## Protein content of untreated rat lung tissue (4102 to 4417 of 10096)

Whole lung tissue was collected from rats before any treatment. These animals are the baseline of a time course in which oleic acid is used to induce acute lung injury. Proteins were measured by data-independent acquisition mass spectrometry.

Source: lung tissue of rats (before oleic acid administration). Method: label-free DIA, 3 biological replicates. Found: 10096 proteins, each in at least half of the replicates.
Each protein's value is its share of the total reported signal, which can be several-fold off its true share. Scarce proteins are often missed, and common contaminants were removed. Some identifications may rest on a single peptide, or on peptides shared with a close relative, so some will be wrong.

Ubxn4 (UBX domain-containing protein 4) [Q5HZY0]: 17 ppm; Fam3c (Protein FAM3C) [Q810F4]: 17 ppm; Rbm27 (RNA binding motif protein 27) [A0A8I5ZS16]: 17 ppm; Mtss2 (MTSS I-BAR domain containing 2) [D4A3S6]: 17 ppm; Ccz1 (CCZ1 homolog B, vacuolar protein trafficking and biogenesis associated) [A0A140UHX9]: 17 ppm; Tnfaip2 (TNF alpha induced protein 2) [D3ZYQ3]: 17 ppm; Rpap3 (RNA polymerase II-associated protein 3) [Q68FQ7]: 17 ppm; Raf1 (RAF proto-oncogene serine/threonine-protein kinase) [P11345]: 17 ppm; Lama3 (Laminin subunit alpha 3) [A0A1B0GWM3]: 17 ppm; Sp110 (Sp110 nuclear body protein) [Q3KRF1]: 17 ppm; Flt1 (Vascular endothelial growth factor receptor 1) [P53767]: 17 ppm; Ifih1 (RNA helicase) [G3V6W5]: 17 ppm; Npr3 (Atrial natriuretic peptide receptor 3) [P41740]: 17 ppm; Chmp2b (Charged multivesicular body protein 2B) [F1M8B7]: 17 ppm; Shfl (Shiftless antiviral inhibitor of ribosomal frameshifting protein homolog) [Q5RJN4]: 17 ppm; Hscb (HscB mitochondrial iron-sulfur cluster co-chaperone) [D3ZME7]: 17 ppm; Lnpk (Endoplasmic reticulum junction formation protein lunapark) [A0A8I6AVM8]: 17 ppm; Ube3c (HECT-type E3 ubiquitin transferase) [D3ZHB7]: 17 ppm; Selenon (Selenoprotein N) [F1LTZ2]: 17 ppm; Apon (Apolipoprotein N) [A6KSB3]: 17 ppm; Crat (Carnitine O-acetyltransferase) [Q704S8]: 17 ppm; Ighmbp2 (DNA-binding protein SMUBP-2) [Q9EQN5]: 17 ppm; Zfp638 (Zinc finger protein 638) [D4A0U3]: 17 ppm; Sacs (Sacsin molecular chaperone) [A0A8I6ATI0]: 17 ppm; Ogfr (Opioid growth factor receptor) [Q9QXY4]: 17 ppm.
Scrn2 (Secernin-2) [Q6AYR8]: 17 ppm; Myo5b (Unconventional myosin-Vb) [P70569]: 17 ppm; Cnrip1 (CB1 cannabinoid receptor-interacting protein 1) [Q5M7A7]: 17 ppm; Ubqln4 (Ubiquilin 4) [D4A3P1]: 17 ppm; St3gal1 (CMP-N-acetylneuraminate-beta-galactosamide-alpha-2,3-sialyltransferase 1) [A0A1W2Q5Z7]: 17 ppm; Irag2 (Inositol 1,4,5-triphosphate receptor associated 2) [F1LXR9]: 17 ppm; Tp53bp2 (Tumor protein p53 binding protein, 2) [F1M5H6]: 17 ppm; Sema3e (Semaphorin 3E) [D3Z8E2]: 17 ppm; Phex (Phosphate regulating endopeptidase X-linked) [G3V723]: 17 ppm; Vil1 (Villin-1) [A6JVU7]: 17 ppm; Iqsec1 (IQ motif and SEC7 domain-containing protein 1) [A0A0G2JUG7]: 17 ppm; Ang2 (Angiogenin ribonuclease 2) [Q5GAM5]: 17 ppm; Map7 (Microtubule-associated protein 7) [A0A8I6GKH8]: 17 ppm; Rimoc1 (RAB7A interacting MON1-CCZ1 complex subunit 1) [A0A0G2JVL5]: 17 ppm; Pin1 (peptidylprolyl isomerase) [A0A8I6GJ67]: 17 ppm; Ptpre (Receptor-type tyrosine-protein phosphatase epsilon) [B2GV87]: 17 ppm; Ppp2r2d (Serine/threonine-protein phosphatase 2A 55 kDa regulatory subunit B delta isoform) [P56932]: 17 ppm; Ing3 (Inhibitor of growth protein 3) [Q498T3]: 17 ppm; Vps13a (Vacuolar protein sorting 13 homolog A) [A0A8I6A4A2]: 17 ppm; Acp3 (Prostatic acid phosphatase) [P20646]: 17 ppm; Sirpa (Tyrosine-protein phosphatase non-receptor type substrate 1) [P97710]: 17 ppm; Scube2 (Signal peptide, CUB domain and EGF like domain containing 2) [D4AC02]: 17 ppm; Slc25a51 (Mitochondrial nicotinamide adenine dinucleotide transporter SLC25A51) [Q52KK3]: 17 ppm; Becn1 (Beclin-1) [Q91XJ1]: 17 ppm; Pex16 (Peroxisomal membrane protein PEX16) [A0A0G2JWT6]: 17 ppm.
Scfd2 (Sec1 family domain containing 2) [Q5U2R9]: 17 ppm; Apbb2 (Amyloid beta precursor protein binding family B member 2) [A0A8I6A9I8]: 17 ppm; Rxra (Retinoic acid receptor RXR-alpha) [Q05343]: 17 ppm; Nhp2 (H/ACA ribonucleoprotein complex subunit 2) [A6HE60]: 17 ppm; Elmo3 (Engulfment and cell motility protein 3) [Q499U2]: 17 ppm; Zftraf1 (Zinc finger TRAF-type-containing protein 1) [P0DW89]: 17 ppm; Brd3 (Bromodomain containing 3) [D3ZWU1]: 17 ppm; Pitpnm1 (Membrane-associated phosphatidylinositol transfer protein 1) [Q5U2N3]: 17 ppm; Pdpk1 (3-phosphoinositide-dependent protein kinase 1) [O55173]: 17 ppm; Elac2 (Zinc phosphodiesterase ELAC protein 2) [Q8CGS5]: 17 ppm; Cpne2 (Copine 2) [F1M1L9]: 17 ppm; Wars2 (tryptophan--tRNA ligase) [F1M8H2]: 17 ppm; Dab2 (Disabled homolog 2) [O88797]: 17 ppm; Arhgap35 (Rho GTPase-activating protein 35) [P81128]: 17 ppm; Arfgef1 (Brefeldin A-inhibited guanine nucleotide-exchange protein 1) [D4A631]: 17 ppm; Arhgef10 (Rho guanine nucleotide exchange factor 10) [M0R3X3]: 17 ppm; Sos1 (SOS Ras/Rac guanine nucleotide exchange factor 1) [D4A3T0]: 17 ppm; Atg7 (Ubiquitin-like modifier-activating enzyme ATG7) [Q641Y5]: 17 ppm; Tacc2 (Transforming, acidic coiled-coil containing protein 2) [A0A0G2K598]: 17 ppm; Osbpl11 (Oxysterol-binding protein) [A6IRL8]: 17 ppm; Arl5a (ADP-ribosylation factor-like protein 5A) [P51646]: 17 ppm; Dmxl1 (Dmx-like 1) [A0A8I5ZU67]: 17 ppm; Slain2 (SLAIN motif family, member 2) [A0A8I6AIE0]: 17 ppm; Oas1a (2'-5'-oligoadenylate synthase 1A) [Q05961]: 17 ppm; Nrbp2 (Nuclear receptor binding protein 2) [A0A0G2JT23]: 17 ppm.
Ppp4r1 (Serine/threonine-protein phosphatase 4 regulatory subunit 1) [Q8VI02]: 17 ppm; Akap10 (A-kinase anchoring protein 10) [A0A8I6ABZ8]: 17 ppm; Fam98c (Family with sequence similarity 98, member C) [F1LQ27]: 17 ppm; Sdc2 (Syndecan-2) [P34900]: 17 ppm; Tpgs2-ps2 (Tubulin polyglutamylase complex subunit 2, pseudogene 2) [A0A8I6AG82]: 17 ppm; Mcrip1 (Mapk-regulated corepressor-interacting protein 1) [B0BN72]: 17 ppm; Coq7 (NADPH-dependent 3-demethoxyubiquinone 3-hydroxylase, mitochondrial) [Q63619]: 17 ppm; Uchl1 (Ubiquitin carboxyl-terminal hydrolase isozyme L1) [Q00981]: 17 ppm; Phlda3 (Pleckstrin homology-like domain family A member 3) [Q5PQT7]: 17 ppm; Akt2 (RAC-beta serine/threonine-protein kinase) [P47197]: 17 ppm; Npnt (Nephronectin) [A0A0G2K8C1]: 17 ppm; Ammecr1l (AMMECR1 like) [G3V9S2]: 17 ppm; Nfkbia (NF-kappa-B inhibitor alpha) [Q63746]: 17 ppm; Ube2j2 (E2 ubiquitin-conjugating enzyme) [A0A0G2K8C5]: 17 ppm; Mapk1ip1l (MAPK-interacting and spindle-stabilizing protein-like) [D3ZNX9]: 17 ppm; Ints1 (Integrator complex subunit 1) [F1M8D7]: 17 ppm; Tubgcp2 (Gamma-tubulin complex component) [A6HXD6]: 17 ppm; Bche (Carboxylic ester hydrolase) [A0A8J8XQI9]: 17 ppm; Cnot2 (CCR4-NOT transcription complex, subunit 2) [A0A0G2KB82]: 17 ppm; Smchd1 (Structural maintenance of chromosomes flexible hinge domain containing 1) [D4AAG8]: 17 ppm; Fry (FRY microtubule binding protein) [A0A0G2K749]: 17 ppm; Gar1 (H/ACA ribonucleoprotein complex subunit 1) [Q6AYA1]: 17 ppm; Aaas (Aladin WD repeat nucleoporin) [A0A8I5YCH6]: 17 ppm; Nedd4l (HECT-type E3 ubiquitin transferase) [A0A8I6AEH7]: 17 ppm; Emb (Embigin) [O88775]: 17 ppm.
Ppif (Peptidyl-prolyl cis-trans isomerase F, mitochondrial) [P29117]: 17 ppm; Rab13 (Ras-related protein Rab-13) [P35286]: 17 ppm; Myg1 (MYG1 exonuclease) [Q641W2]: 17 ppm; Cox7a1 (Cytochrome c oxidase subunit 7A1, mitochondrial) [M0R5K3]: 17 ppm; Hdac6 (Histone deacetylase 6) [D3ZVD8]: 17 ppm; Echdc3 (Enoyl-CoA hydratase domain-containing protein 3, mitochondrial) [Q3MIE0]: 17 ppm; Traf7 (TNF receptor associated factor 7) [A0A8I6A9T1]: 17 ppm; Tdrp (Testis development-related protein) [Q498E2]: 17 ppm; Mtr (Methionine synthase) [Q9Z2Q4]: 17 ppm; Tubgcp3 (Tubulin, gamma complex associated protein 3) [A0A0G2JUU7]: 17 ppm; Mrpl39 (Mitochondrial ribosomal protein L39) [M0R6J0]: 17 ppm; Eif2b2 (Translation initiation factor eIF2B subunit beta) [Q62818]: 17 ppm; Spg21 (Maspardin) [Q5XIC4]: 17 ppm; Timm8b (Mitochondrial import inner membrane translocase subunit Tim8 B) [P62078]: 17 ppm; Mrpl24 (Large ribosomal subunit protein uL24m) [Q66H47]: 17 ppm; Aldh5a1 (Succinate-semialdehyde dehydrogenase, mitochondrial) [P51650]: 17 ppm; Mcur1 (Mitochondrial calcium uniporter regulator 1) [D3ZEJ2]: 17 ppm; Ccdc134 (Coiled-coil domain-containing protein 134) [Q5M862]: 17 ppm; Mpdz (Multiple PDZ domain protein) [O55164]: 17 ppm; Selenom (Selenoprotein M) [A0A0G2JZZ4]: 17 ppm; P2rx4 (P2X purinoceptor 4) [P51577]: 17 ppm; Kif3a (Kinesin-like protein) [F1LQZ3]: 17 ppm; Szrd1 (SUZ RNA-binding domain-containing) [Q5XIA2]: 16 ppm; Inpp5k (Inositol polyphosphate-5-phosphatase K) [A0A0G2K2Z2]: 16 ppm; Abcb10 (ATP binding cassette subfamily B member 10) [Q5FVL8]: 16 ppm.
Adck5 (AarF domain containing kinase 5) [G3V9I7]: 16 ppm; Prex2 (Phosphatidylinositol-3,4,5-trisphosphate-dependent Rac exchange factor 2) [A0A0G2KA11]: 16 ppm; Naa30 (N(alpha)-acetyltransferase 30, NatC catalytic subunit) [D3ZWS6]: 16 ppm; Arvcf (Splicing regulator ARVCF) [B4F7F3]: 16 ppm; Rilp (Rab interacting lysosomal protein) [D3ZGA5]: 16 ppm; Bnip3l (BCL2 interacting protein 3 like) [A6K6N6]: 16 ppm; Bltp1 (Bridge-like lipid transfer protein family member 1) [A0A096MJT6]: 16 ppm; Thada (tRNA (32-2'-O)-methyltransferase regulator THADA) [D3ZVT2]: 16 ppm; Plin1 (Perilipin-1) [P43884]: 16 ppm, seen in 2 of 3; Abcb1 (ATP-dependent translocase ABCB1) [P43245]: 16 ppm; C9h6orf132 (Similar to human chromosome 6 open reading frame 132) [A0A8I6A9H1]: 16 ppm; Armcx5 (Armadillo repeat containing, X-linked 5) [D4A548]: 16 ppm; Commd6 (COMM domain-containing protein 6) [D4A8E7]: 16 ppm; Ccdc68 (Coiled-coil domain containing 68) [A0A8I5Y0E9]: 16 ppm; Rnf220 (Ring finger protein 220) [A0A8I6AQ97]: 16 ppm; Atrn (Attractin) [Q99J86]: 16 ppm; Mid1ip1 (Mid1-interacting protein 1) [Q6P7D5]: 16 ppm; Fstl1 (Follistatin-related protein 1) [Q62632]: 16 ppm; Zbtb49 (Zinc finger and BTB domain containing 49) [A0A0G2JT85]: 16 ppm; Wdr55 (WD repeat-containing protein 55) [A1L112]: 16 ppm; Zc3h7b (Zinc finger CCCH-type containing 7B) [A0A8I5ZUE7]: 16 ppm; Sestd1 (SEC14 and spectrin domain containing 1) [B5DFL9]: 16 ppm; Erlec1 (Endoplasmic reticulum lectin) [D3ZF97]: 16 ppm; Fam171a2 (Family with sequence similarity 171, member A2) [D3ZT47]: 16 ppm; Atp11b (Phospholipid-transporting ATPase) [A0A8I6AJL0]: 16 ppm.
AABR07034438.1 (UBX domain protein 7) [M0R9B9]: 16 ppm; Acacb (acetyl-CoA carboxylase) [E9PSQ0]: 16 ppm; Gaa (Lysosomal alpha-glucosidase) [Q6P7A9]: 16 ppm; P02761 (Major urinary protein): 16 ppm; Uchl5 (Ubiquitin carboxyl-terminal hydrolase) [A0A8I6GL10]: 16 ppm; Adcy2 (Adenylate cyclase type 2) [P26769]: 16 ppm; Syk (Tyrosine-protein kinase SYK) [Q64725]: 16 ppm; Tmx2 (Thioredoxin-related transmembrane protein 2) [Q5XIK2]: 16 ppm; Igf2bp2 (Insulin-like growth factor 2 mRNA binding protein 2) [D3ZWZ6]: 16 ppm; Mre11 (Double-strand break repair protein MRE11) [Q9JIM0]: 16 ppm; Dbr1 (Debranching RNA lariats 1) [A6I2E0]: 16 ppm; Gpld1 (Phosphatidylinositol-glycan-specific phospholipase D) [Q8R2H5]: 16 ppm; Dync2h1 (Cytoplasmic dynein 2 heavy chain 1) [Q9JJ79]: 16 ppm; Fyb1 (FYN-binding protein 1) [D3ZIE4]: 16 ppm; Gtf3c3 (General transcription factor IIIC subunit 3) [D4A7Q9]: 16 ppm; Stxbp5 (Syntaxin-binding protein 5) [Q9WU70]: 16 ppm; Ecsit (Evolutionarily conserved signaling intermediate in Toll pathway, mitochondrial) [Q5XIC2]: 16 ppm; Mbl1 (Mannose-binding protein A) [P19999]: 16 ppm; Dcun1d5 (DCN1-like protein 5) [Q5PPL2]: 16 ppm; Ptprs (Receptor-type tyrosine-protein phosphatase S) [Q64605]: 16 ppm; Anapc4 (Anaphase-promoting complex subunit 4) [D3ZUB7]: 16 ppm; Tecpr1 (Tectonin beta-propeller repeat-containing protein 1) [Q3ZBA0]: 16 ppm; Mettl13 (Methyltransferase 13, eEF1A lysine and N-terminal methyltransferase) [A0A8I5ZV13]: 16 ppm; Gcsh (Glycine cleavage system H protein, mitochondrial) [Q5I0P2]: 16 ppm; Foxp1 (Forkhead box protein P1) [Q498D1]: 16 ppm.
Tprg1l (Tumor protein p63-regulated gene 1-like protein) [A8WCF8]: 16 ppm; Chmp2a (Charged multivesicular body protein 2a) [A6KQL1]: 16 ppm; Mmp9 (Matrix metalloproteinase-9) [P50282]: 16 ppm; Eif4e3 (Eukaryotic translation initiation factor 4E family member 3) [A6IBG8]: 16 ppm; Jpt2 (Jupiter microtubule associated homolog 2) [Q5BK20]: 16 ppm; Hypk (Huntingtin interacting protein K) [A0A8I6A9K9]: 16 ppm; Slc11a1 (Natural resistance-associated macrophage protein 1) [P70553]: 16 ppm; Abca1 (ATP binding cassette subfamily A member 1) [A0A8I5ZLK5]: 16 ppm; Ppfibp2 (PPFIA binding protein 2) [A0A8I5ZVX1]: 16 ppm; Abcb8 (Mitochondrial potassium channel ATP-binding subunit) [Q5RKI8]: 16 ppm; Ssbp2 (Single-stranded DNA binding protein 2) [A0A8I6ALH6]: 16 ppm; Slc43a1 (Solute carrier family 43 member 1) [B1WBX5]: 16 ppm; Bdh1 (D-beta-hydroxybutyrate dehydrogenase, mitochondrial) [P29147]: 16 ppm; Ddhd2 (DDHD domain containing 2) [A0A8I6AUM0]: 16 ppm; Thrsp (Thyroid hormone-inducible hepatic protein) [P04143]: 16 ppm, seen in 2 of 3; Dennd2b (DENN domain containing 2B) [A0A8I6ANG7]: 16 ppm; Poldip2 (DNA polymerase delta interacting protein 2) [E9PT51]: 16 ppm; Cdk12 (Cyclin-dependent kinase 12) [Q3MJK5]: 16 ppm; Phykpl (5-phosphohydroxy-L-lysine phospho-lyase) [A0A8J8XD81]: 16 ppm; Sag (S-arrestin) [P15887]: 16 ppm; Septin10 (Septin-10) [Q5PQK1]: 16 ppm; Bud31 (Protein BUD31 homolog) [O70454]: 16 ppm; Piezo1 (Piezo-type mechanosensitive ion channel component 1) [Q0KL00]: 16 ppm; Gja5 (Gap junction alpha-5 protein) [P28234]: 16 ppm; Bcl7b (BAF chromatin remodeling complex subunit BCL7B) [B1H245]: 16 ppm.
Tbx2 (T-box transcription factor 2) [F1M0C0]: 16 ppm; Anapc5 (Anaphase-promoting complex subunit 5) [A1L1K3]: 16 ppm; Slc30a9 (Proton-coupled zinc antiporter SLC30A9, mitochondrial) [A0A8I5ZUD8]: 16 ppm; Gys1 (Glycogen [starch] synthase, muscle) [A2RRU1]: 16 ppm; Dnmt3a (DNA (cytosine-5)-methyltransferase 3A) [Q1LZ53]: 16 ppm; Cog7 (Conserved oligomeric Golgi complex subunit 7) [Q3T1G7]: 16 ppm; Xrcc5 (X-ray repair cross-complementing protein 5) [G3V817]: 16 ppm; Trip11 (Thyroid hormone receptor interactor 11) [D4ABD7]: 16 ppm; Egfr (Receptor protein-tyrosine kinase) [G3V6K6]: 16 ppm; Trmt1 (tRNA (guanine(26)-N(2))-dimethyltransferase) [A0A140UHW6]: 16 ppm; Plp2 (Proteolipid protein 2) [Q6P742]: 16 ppm; Arhgef40 (Rho guanine nucleotide exchange factor 40) [A0A0G2JZE7]: 16 ppm; Akap17a (A-kinase anchoring protein 17A) [F1MAF2]: 16 ppm; C5h1orf50 (Similar to chromosome 1 open reading frame 50) [D4A7G9]: 16 ppm; Arpin (Arpin) [D4A1B2]: 16 ppm; Arid2 (AT-rich interaction domain 2) [D3ZJU0]: 16 ppm; Baiap2l1 (BAR/IMD domain-containing adapter protein 2-like 1) [Q3KR97]: 16 ppm; Arhgap45 (Rho GTPase activating protein 45) [A0A8I5ZKS6]: 16 ppm; Apobr (Apolipoprotein B receptor) [A0A0G2K7M4]: 16 ppm; Mapkapk3 (MAP kinase-activated protein kinase 3) [Q66H84]: 16 ppm; Fntb (Protein farnesyltransferase subunit beta) [Q02293]: 16 ppm; Pglyrp1 (Peptidoglycan recognition protein 1) [Q9JLN4]: 16 ppm; Fryl (FRY like transcription coactivator) [A0A8I5ZTH4]: 16 ppm; Ube2f (NEDD8-conjugating enzyme UBE2F) [Q5U203]: 16 ppm; Gimap5 (GTPase IMAP family member 5) [Q8K3L6]: 16 ppm.
ENSRNOG00000065564 (Ig-like domain-containing protein) [D3ZE08]: 16 ppm; Rcn2 (Reticulocalbin-2) [Q62703]: 16 ppm; Zfp706 (Zinc finger protein 706) [A0A0G2K1A1]: 16 ppm; Aqr (RNA helicase aquarius) [A6HP79]: 16 ppm; Acsl3 (Fatty acid CoA ligase Acsl3) [Q63151]: 16 ppm; Rogdi (Protein rogdi homolog) [Q4V7D2]: 16 ppm; Bpnt2 (Golgi-resident adenosine 3',5'-bisphosphate 3'-phosphatase) [D4AD37]: 16 ppm; Hnrnph3 (Heterogeneous nuclear ribonucleoprotein H3) [D4ABK7]: 16 ppm; Smim20 (Small integral membrane protein 20) [C0HLM6]: 16 ppm; Vps51 (Vacuolar protein sorting-associated protein 51 homolog) [F1M4I4]: 16 ppm; Psmg3 (Proteasome assembly chaperone 3) [D3ZIU2]: 16 ppm; Map2k3 (mitogen-activated protein kinase kinase) [M0R7E7]: 16 ppm; Tab1 (TGF-beta activated kinase 1/MAP3K7 binding protein 1) [A0A0U1RRU5]: 16 ppm; Larp7 (La-related protein 7) [Q5XI01]: 16 ppm; Map4k2 (Mitogen-activated protein kinase kinase kinase kinase 2) [D3ZXB1]: 16 ppm; Fads2 (Acyl-CoA 6-desaturase) [Q9Z122]: 16 ppm; Shroom3 (Shroom family member 3) [F1LP26]: 16 ppm; Psat1 (Phosphoserine aminotransferase) [A0A0G2K931]: 16 ppm; Dennd2a (DENN domain containing 2A) [D3ZLQ1]: 16 ppm; Slc25a35 (Solute carrier family 25, member 35) [A6HFM1]: 16 ppm; Lyrm4 (LYR motif containing 4) [D3ZYM7]: 16 ppm; Ctcf (Transcriptional repressor CTCF) [Q9R1D1]: 16 ppm; Map4k5 (Mitogen-activated protein kinase kinase kinase kinase 5) [D3ZHL6]: 16 ppm; Mrpl18 (Mitochondrial ribosomal protein L18) [A6KJV6]: 16 ppm; Ccdc127 (Coiled-coil domain-containing protein 127) [Q6PEB9]: 16 ppm.
C2h1orf52 (Similar to human chromosome 1 open reading frame 52) [A0A8I6AL75]: 16 ppm; Frmd6 (FERM domain-containing protein 6) [Q8VII0]: 16 ppm; Wfs1 (Wolframin ER transmembrane glycoprotein) [E9PT53]: 16 ppm; Psmb7 (Proteasome subunit beta type-7) [Q9JHW0]: 16 ppm; Hdac5 (Histone deacetylase) [A0A8I6G4R8]: 16 ppm; Mrpl22 (Large ribosomal subunit protein uL22m) [P0C2C0]: 16 ppm; Ash2l (ASH2 like histone lysine methyltransferase complex subunit) [D3ZTV7]: 16 ppm; Card6 (Caspase recruitment domain family, member 6) [A0A8I6GLM7]: 16 ppm; Cnnm3 (Metal transporter) [D4ACK7]: 16 ppm; Cdc123 (Translation initiation factor eIF2 assembly protein) [Q62834]: 16 ppm; C10h17orf49 (Similar to RIKEN cDNA 1110020A23) [F7F776]: 16 ppm; Neu1 (Sialidase-1) [Q99PW3]: 16 ppm; Gna12 (Guanine nucleotide-binding protein subunit alpha-12) [Q63210]: 16 ppm; Exoc6 (Exocyst complex component 6) [O54923]: 16 ppm; Ccl21 (C-C motif chemokine ligand 21) [A6IIY7]: 16 ppm; Wdr13 (WD repeat domain 13) [G3V6Q3]: 16 ppm; Stard5 (StAR-related lipid transfer domain containing 5) [D3ZN38]: 16 ppm; Cux1 (Homeobox protein cut-like 1) [P53565]: 16 ppm; Xpot (Exportin-T) [A0A8I6AHQ9]: 16 ppm; Lztfl1 (Leucine zipper transcription factor-like protein 1) [Q562C6]: 16 ppm; Tbrg4 (FAST kinase domain-containing protein 4) [Q5M9G9]: 16 ppm; Jph2 (Junctophilin-2) [Q2PS20]: 16 ppm; Akr1e2 (1,5-anhydro-D-fructose reductase) [Q5U1Y4]: 16 ppm; Casp2 (Caspase-2) [P55215]: 16 ppm; Cgnl1 (Cingulin-like 1) [D4A3V5]: 16 ppm.
Anapc1 (Anaphase promoting complex subunit 1) [A0A8I6A4J8]: 16 ppm; Patl1 (Protein PAT1 homolog 1) [B5DF93]: 16 ppm; Bloc1s4 (Biogenesis of lysosomal organelles complex 1 subunit 4) [G3V6R9]: 16 ppm; She (Src homology 2 domain containing E) [D4A529]: 16 ppm; Med15 (Mediator of RNA polymerase II transcription subunit 15) [G3V684]: 16 ppm; Rnf20 (E3 ubiquitin protein ligase) [D3ZYQ9]: 16 ppm; Lox (Protein-lysine 6-oxidase) [P16636]: 16 ppm; Usp25 (ubiquitinyl hydrolase 1) [A0A8I5ZPF8]: 16 ppm; Tnnc1 (Troponin C, slow skeletal and cardiac muscles) [A0A8J8XJV6]: 16 ppm, seen in 2 of 3; Mrpl23 (Large ribosomal subunit protein uL23m) [Q63750]: 16 ppm; Polr2h (DNA-directed RNA polymerases I, II, and III subunit RPABC3) [G3V678]: 16 ppm; Ctps2 (CTP synthase 2) [Q5U2N0]: 16 ppm; Pwp1 (PWP1 homolog, endonuclein) [D4A1H8]: 16 ppm; Nt5dc1 (5'-nucleotidase domain containing 1) [B1WC66]: 16 ppm; Sat2 (Spermidine/spermine N1-acetyltransferase family member 2) [A0A0G2K1J8]: 16 ppm; Nfix (Nuclear factor 1) [A0A0G2K1B6]: 16 ppm; Grk6 (G protein-coupled receptor kinase 6) [P97711]: 16 ppm; Gtf3c4 (General transcription factor IIIC subunit 4) [A0A8I6AGY8]: 16 ppm; Gsdme (Gasdermin E) [F1MAG0]: 16 ppm; Parp1 (Poly [ADP-ribose] polymerase 1) [P27008]: 16 ppm; Spast (Spastin) [B2RYN7]: 16 ppm; Abcg1 (ATP binding cassette subfamily G member 1) [G3V642]: 16 ppm; Ntmt1 (N-terminal Xaa-Pro-Lys N-methyltransferase 1) [Q5BJX0]: 15 ppm; Safb2 (Scaffold attachment factor B2) [A0A8I6AJV7]: 15 ppm; Fra10ac1 (Protein FRA10AC1 homolog) [Q5FVF1]: 15 ppm.
Cox14 (Cytochrome c oxidase assembly protein COX14) [Q5XFV8]: 15 ppm; Rrm1 (Ribonucleoside-diphosphate reductase) [Q5U2Q5]: 15 ppm; Tmem179b (Transmembrane protein 179B) [A0A8I6AC18]: 15 ppm; Sh3pxd2b (SH3 and PX domains 2B) [M0RCP2]: 15 ppm; Mx1 (Interferon-induced GTP-binding protein Mx1) [P18588]: 15 ppm; Smad3 (Mothers against decapentaplegic homolog 3) [P84025]: 15 ppm; Ranbp10 (RAN binding protein 10) [D3Z7Z5]: 15 ppm; Eipr1 (EARP and GARP complex-interacting protein 1) [Q5PPK9]: 15 ppm; Dido1 (Death inducer-obliterator 1) [A0A8I5ZXE0]: 15 ppm; Larp4b (La ribonucleoprotein 4B) [D3ZF45]: 15 ppm; Cd82 (CD82 antigen) [O70352]: 15 ppm; Ndufa3 (NADH dehydrogenase [ubiquinone] 1 alpha subcomplex subunit 3) [A0A8I6AGS3]: 15 ppm; Art4 (NAD(P)(+)--arginine ADP-ribosyltransferase) [F1MA10]: 15 ppm; Map3k7 (Mitogen-activated protein kinase kinase kinase 7) [P0C8E4]: 15 ppm; C10h17orf75 (Similar to Protein Njmu-R1) [D3ZEJ9]: 15 ppm; Dnaaf1 (Dynein axonemal assembly factor 1) [Q6AYH9]: 15 ppm.